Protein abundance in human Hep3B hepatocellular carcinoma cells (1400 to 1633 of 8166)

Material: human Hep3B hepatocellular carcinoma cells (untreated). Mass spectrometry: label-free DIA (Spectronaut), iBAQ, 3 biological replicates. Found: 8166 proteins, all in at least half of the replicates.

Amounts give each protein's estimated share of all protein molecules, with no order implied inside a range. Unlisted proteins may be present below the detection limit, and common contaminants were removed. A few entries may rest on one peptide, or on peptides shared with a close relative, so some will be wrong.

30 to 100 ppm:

| gene name | protein name |
| --- | --- |
| AARSD1 | Alanyl-tRNA editing protein Aarsd1 |
| ACBD3 | Golgi resident protein GCP60 |
| ACIN1 | Apoptotic chromatin condensation inducer in the nucleus |
| ACOX1 | Peroxisomal acyl-coenzyme A oxidase 1 |
| ACP2 | Lysosomal acid phosphatase |
| ACSS3 | Acyl-CoA synthetase short-chain family member 3, mitochondrial |
| ACY1 | Aminoacylase-1 |
| ADISSP | Adipose-secreted signaling protein |
| AGFG1 | Arf-GAP domain and FG repeat-containing protein 1 |
| AHCYL2 | Adenosylhomocysteinase 3 |
| AHNAK2 | Protein AHNAK2 |
| AK4 | Adenylate kinase 4, mitochondrial |
| AP1B1 | AP-1 complex subunit beta-1 |
| AP2A1 | AP-2 complex subunit alpha-1 |
| AP3S1 | AP-3 complex subunit sigma-1 |
| ARGLU1 | Arginine and glutamate-rich protein 1 |
| ARHGAP18 | Rho GTPase-activating protein 18 |
| ARL8A | ADP-ribosylation factor-like protein 8A |
| ARL8B | ADP-ribosylation factor-like protein 8B |
| ASGR1 | Asialoglycoprotein receptor 1 |
| ATG16L1 | Autophagy-related protein 16-1 |
| ATG3 | Ubiquitin-like-conjugating enzyme ATG3 |
| ATOX1 | Copper transport protein ATOX1 |
| ATP5MJ | ATP synthase F(0) complex subunit j, mitochondrial |
| BCAS2 | Pre-mRNA-splicing factor SPF27 |
| BUD31 | Protein BUD31 homolog |
| CBFB | Core-binding factor subunit beta |
| CDC73 | Parafibromin |
| CDK11B | Cyclin-dependent kinase 11B |
| CELF1 | CUGBP Elav-like family member 1 |
| CHD4 | Chromodomain-helicase-DNA-binding protein 4 |
| CHERP | Calcium homeostasis endoplasmic reticulum protein |
| CHMP4A | Charged multivesicular body protein 4a |
| CKAP5 | Cytoskeleton-associated protein 5 |
| CKS2 | Cyclin-dependent kinases regulatory subunit 2 |
| CLPP | ATP-dependent Clp protease proteolytic subunit, mitochondrial |
| CMC1 | COX assembly mitochondrial protein homolog |
| CNP | 2',3'-cyclic-nucleotide 3'-phosphodiesterase |
| COA6 | Cytochrome c oxidase assembly factor 6 homolog |
| COPS2 | COP9 signalosome complex subunit 2 |
| COX20 | Cytochrome c oxidase assembly protein COX20, mitochondrial |
| CSTF2 | Cleavage stimulation factor subunit 2 |
| CTNNBL1 | Beta-catenin-like protein 1 |
| CTPS1 | CTP synthase 1 |
| CTSA | Lysosomal protective protein |
| CTSC | Dipeptidyl peptidase 1 |
| CTSZ | Cathepsin Z |
| CXADR | Coxsackievirus and adenovirus receptor |
| CYP51A1 | Lanosterol 14-alpha demethylase |
| DCK | Deoxycytidine kinase |
| DCTN1 | Dynactin subunit 1 |
| DERA | Deoxyribose-phosphate aldolase |
| DIABLO | Diablo IAP-binding mitochondrial protein |
| DNAJC19 | Mitochondrial import inner membrane translocase subunit TIM14 |
| DNAJC7 | DnaJ homolog subfamily C member 7 |
| DNMT1 | DNA (cytosine-5)-methyltransferase 1 |
| DOHH | Deoxyhypusine hydroxylase |
| DUT | Deoxyuridine 5'-triphosphate nucleotidohydrolase, mitochondrial |
| ECI2 | Enoyl-CoA delta isomerase 2 |
| EGFR | Epidermal growth factor receptor |
| EHD3 | EH domain-containing protein 3 |
| EIF1AD | Probable RNA-binding protein EIF1AD |
| EIF2B1 | Translation initiation factor eIF2B subunit alpha |
| ERGIC1 | Endoplasmic reticulum-Golgi intermediate compartment protein 1 |
| EXOSC4 | Exosome complex component RRP41 |
| FAM107B | Protein FAM107B |
| FAM50A | Protein FAM50A |
| FIP1L1 | Pre-mRNA 3'-end-processing factor FIP1 |
| GATD1 | Glutamine amidotransferase-like class 1 domain-containing protein 1 |
| GCA | Grancalcin |
| GFM1 | Elongation factor G, mitochondrial |
| GLDC | Glycine dehydrogenase (decarboxylating), mitochondrial |
| GLUL | Glutamine synthetase |
| GMNN | Geminin |
| GMPPB | Mannose-1-phosphate guanylyltransferase catalytic subunit beta |
| GMPR2 | GMP reductase 2 |
| GOSR2 | Golgi SNAP receptor complex member 2 |
| GPD2 | Glycerol-3-phosphate dehydrogenase, mitochondrial |
| GRSF1 | G-rich sequence factor 1 |
| GRWD1 | Glutamate-rich WD repeat-containing protein 1 |
| GTPBP4 | GTP-binding protein 4 |
| H1-1 | Histone H1.1 |
| HCFC1 | Host cell factor 1 |
| HDGFL2 | Hepatoma-derived growth factor-related protein 2 |
| HEBP1 | Heme-binding protein 1 |
| HGH1 | Protein HGH1 homolog |
| HMGN4 | High mobility group nucleosome-binding domain-containing protein 4 |
| HMOX1 | Heme oxygenase 1 |
| HSD17B11 | Estradiol 17-beta-dehydrogenase 11 |
| ICAM1 | Intercellular adhesion molecule 1 |
| IDE | Insulin-degrading enzyme |
| IER3IP1 | Immediate early response 3-interacting protein 1 |
| IK | Protein Red |
| JUP | Junction plakoglobin |
| LARP4 | La-related protein 4 |
| LLPH | Protein LLP homolog |
| LPP | Lipoma-preferred partner |
| LZIC | Protein LZIC |
| MAD2L1 | Mitotic spindle assembly checkpoint protein MAD2A |
| MAIP1 | m-AAA protease-interacting protein 1, mitochondrial |
| MAPK14 | Mitogen-activated protein kinase 14 |
| MCCC2 | Methylcrotonoyl-CoA carboxylase beta chain, mitochondrial |
| METTL1 | tRNA (guanine-N(7)-)-methyltransferase |
| MFAP1 | Microfibrillar-associated protein 1 |
| MOB1B | MOB kinase activator 1B |
| MRPL15 | Large ribosomal subunit protein uL15m |
| MRPL43 | Large ribosomal subunit protein mL43 |
| MRPL58 | Large ribosomal subunit protein mL62 |
| MRPS17 | Small ribosomal subunit protein uS17m |
| MRPS6 | Small ribosomal subunit protein bS6m |
| MTDH | Protein LYRIC |
| MTHFS | 5-formyltetrahydrofolate cyclo-ligase |
| MYO1B | Unconventional myosin-Ib |
| NCBP2 | Nuclear cap-binding protein subunit 2 |
| NCLN | BOS complex subunit NCLN |
| NDUFA6 | NADH dehydrogenase [ubiquinone] 1 alpha subcomplex subunit 6 |
| NDUFAB1 | Acyl carrier protein, mitochondrial |
| NDUFAF4 | NADH dehydrogenase [ubiquinone] 1 alpha subcomplex assembly factor 4 |
| NDUFS2 | NADH dehydrogenase [ubiquinone] iron-sulfur protein 2, mitochondrial |
| NDUFS5 | NADH dehydrogenase [ubiquinone] iron-sulfur protein 5 |
| NDUFS8 | NADH dehydrogenase [ubiquinone] iron-sulfur protein 8, mitochondrial |
| NDUFV1 | NADH dehydrogenase [ubiquinone] flavoprotein 1, mitochondrial |
| NELFE | Negative elongation factor E |
| NFU1 | NFU1 iron-sulfur cluster scaffold homolog, mitochondrial |
| NIFK | MKI67 FHA domain-interacting nucleolar phosphoprotein |
| NKRF | NF-kappa-B-repressing factor |
| NNT | NAD(P) transhydrogenase, mitochondrial |
| NOMO2 | BOS complex subunit NOMO2 |
| NPLOC4 | Nuclear protein localization protein 4 homolog |
| NUDT3 | Diphosphoinositol polyphosphate phosphohydrolase 1 |
| NUFIP2 | FMR1-interacting protein NUFIP2 |
| NUP210 | Nuclear pore membrane glycoprotein 210 |
| NUP35 | Nucleoporin NUP35 |
| OSBP | Oxysterol-binding protein 1 |
| OXA1L | Mitochondrial inner membrane protein OXA1L |
| PACSIN3 | Protein kinase C and casein kinase substrate in neurons protein 3 |
| PAK1 | Serine/threonine-protein kinase PAK 1 |
| PCK2 | Phosphoenolpyruvate carboxykinase [GTP], mitochondrial |
| PCYOX1 | Prenylcysteine oxidase 1 |
| PDLIM7 | PDZ and LIM domain protein 7 |
| PECR | Peroxisomal trans-2-enoyl-CoA reductase |
| PFAS | Phosphoribosylformylglycinamidine synthase |
| PFKL | ATP-dependent 6-phosphofructokinase, liver type |
| PFN2 | Profilin-2 |
| PLOD3 | Multifunctional procollagen lysine hydroxylase and glycosyltransferase LH3 |
| PMM2 | Phosphomannomutase 2 |
| PMPCA | Mitochondrial-processing peptidase subunit alpha |
| PMVK | Phosphomevalonate kinase |
| POFUT1 | GDP-fucose protein O-fucosyltransferase 1 |
| POLA1 | DNA polymerase alpha catalytic subunit |
| POLE3 | DNA polymerase epsilon subunit 3 |
| POLR2B | DNA-directed RNA polymerase II subunit RPB2 |
| POLR2E | DNA-directed RNA polymerases I, II, and III subunit RPABC1 |
| POLR2L | DNA-directed RNA polymerases I, II, and III subunit RPABC5 |
| PPAT | Amidophosphoribosyltransferase |
| PPID | Peptidyl-prolyl cis-trans isomerase D |
| PPIH | Peptidyl-prolyl cis-trans isomerase H |
| PPP1R11 | E3 ubiquitin-protein ligase PPP1R11 |
| PPP2R2A | Serine/threonine-protein phosphatase 2A 55 kDa regulatory subunit B alpha isoform |
| PPP2R5D | Serine/threonine-protein phosphatase 2A 56 kDa regulatory subunit delta isoform |
| PRKRA | Interferon-inducible double-stranded RNA-dependent protein kinase activator A |
| PRPF31 | U4/U6 small nuclear ribonucleoprotein Prp31 |
| PRPF4 | U4/U6 small nuclear ribonucleoprotein Prp4 |
| PRPF40A | Pre-mRNA-processing factor 40 homolog A |
| PRPF6 | Pre-mRNA-processing factor 6 |
| PSMD9 | 26S proteasome non-ATPase regulatory subunit 9 |
| PTPA | Serine/threonine-protein phosphatase 2A activator |
| PTRHD1 | Putative peptidyl-tRNA hydrolase PTRHD1 |
| PYGL | Glycogen phosphorylase, liver form |
| RAB11B | Ras-related protein Rab-11B |
| RAB18 | Ras-related protein Rab-18 |
| RAB34 | Ras-related protein Rab-34 |
| RBM3 | RNA-binding protein 3 |
| RBM8A | RNA-binding protein 8A |
| RCN2 | Reticulocalbin-2 |
| REEP5 | Receptor expression-enhancing protein 5 |
| RHEB | GTP-binding protein Rheb |
| RIDA | 2-iminobutanoate/2-iminopropanoate deaminase |
| ROMO1 | Reactive oxygen species modulator 1 |
| RPE | Ribulose-phosphate 3-epimerase |
| S100A11 | Protein S100-A11 |
| SAFB | Scaffold attachment factor B1 |
| SART1 | U4/U6.U5 tri-snRNP-associated protein 1 |
| SART3 | Spliceosome associated factor 3, U4/U6 recycling protein |
| SCAMP4 | Secretory carrier-associated membrane protein 4 |
| SDHA | Succinate dehydrogenase [ubiquinone] flavoprotein subunit, mitochondrial |
| SEPHS1 | Selenide, water dikinase 1 |
| SERPINB9 | Serpin B9 |
| SH3BP1 | SH3 domain-binding protein 1 |
| SLC25A4 | ADP/ATP translocase 1 |
| SMARCA5 | SWI/SNF-related matrix-associated actin-dependent regulator of chromatin subfamily A member 5 |
| SMC3 | Structural maintenance of chromosomes protein 3 |
| SMC4 | Structural maintenance of chromosomes protein 4 |
| SMU1 | WD40 repeat-containing protein SMU1 |
| SNRPB2 | U2 small nuclear ribonucleoprotein B'' |
| SNRPF | Small nuclear ribonucleoprotein F |
| SON | Protein SON |
| STOM | Stomatin |
| SUPT4H1 | Transcription elongation factor SPT4 |
| TCAF1 | TRPM8 channel-associated factor 1 |
| TFB1M | Dimethyladenosine transferase 1, mitochondrial |
| THOP1 | Thimet oligopeptidase |
| TIAL1 | Nucleolysin TIAR |
| TK1 | Thymidine kinase, cytosolic |
| TMED2 | Transmembrane emp24 domain-containing protein 2 |
| TMX2 | Thioredoxin-related transmembrane protein 2 |
| TOMM20 | Mitochondrial import receptor subunit TOM20 homolog |
| TOMM6 | Mitochondrial import receptor subunit TOM6 homolog |
| TOR1AIP1 | Torsin-1A-interacting protein 1 |
| TP53I3 | Quinone oxidoreductase PIG3 |
| TPD52 | Tumor protein D52 |
| TPX2 | Targeting protein for Xklp2 |
| TRMT10C | tRNA methyltransferase 10 homolog C |
| TSG101 | Tumor susceptibility gene 101 protein |
| TSNAX | Translin-associated protein X |
| TUBG1 | Tubulin gamma-1 chain |
| UBE2C | Ubiquitin-conjugating enzyme E2 C |
| UBE2E3 | Ubiquitin-conjugating enzyme E2 E3 |
| UBFD1 | Ubiquitin domain-containing protein UBFD1 |
| UBTF | Nucleolar transcription factor 1 |
| UCK2 | Uridine-cytidine kinase 2 |
| UQCRC2 | Cytochrome b-c1 complex subunit 2, mitochondrial |
| UQCRFS1 | Cytochrome b-c1 complex subunit Rieske, mitochondrial |
| UROD | Uroporphyrinogen decarboxylase |
| USO1 | General vesicular transport factor p115 |
| VBP1 | Prefoldin subunit 3 |
| VPS35 | Vacuolar protein sorting-associated protein 35 |
| VPS4B | Vacuolar protein sorting-associated protein 4B |
| VSNL1 | Visinin-like protein 1 |
| YBX3 | Y-box-binding protein 3 |
| YTHDF3 | YTH domain-containing family protein 3 |
| ZC3H15 | Zinc finger CCCH domain-containing protein 15 |
| ZFR | Zinc finger RNA-binding protein |
| ZNRD2 | Protein ZNRD2 |